ATP23 – Mitochondrial inner membrane protease ATP23, Saccharomyces cerevisiae

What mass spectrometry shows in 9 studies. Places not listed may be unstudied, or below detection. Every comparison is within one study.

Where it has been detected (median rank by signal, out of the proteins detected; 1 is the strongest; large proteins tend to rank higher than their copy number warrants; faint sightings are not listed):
- colonies [no. 1300 of 2500 (1 study)]
- cultured cells [no. 2100 of 3900 (5 studies, 1700 to 2700)]

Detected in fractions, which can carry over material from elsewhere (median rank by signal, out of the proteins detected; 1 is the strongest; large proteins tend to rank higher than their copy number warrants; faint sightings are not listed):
- cultured cells, mitochondria [no. 830 of 3500 (2 studies, 680 to 990)]

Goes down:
- 37 °C vs 23 °C in wild type, in mitochondria isolated from Saccharomyces cerevisiae YPH499 cells: 1.7x (n=4)

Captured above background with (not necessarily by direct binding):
- microcystin-LR beads (exponentially growing cells) vs empty beads, in pull-downs from Saccharomyces cerevisiae cell lysates: quantified only in MCLR exponential (n=3)
- intermembrane space APEX vs no APEX, wild type, in streptavidin pull-downs of biotinylated proteins from isolated mitochondria of Saccharomyces cerevisiae: quantified only in WT IMS-APEX (n=4)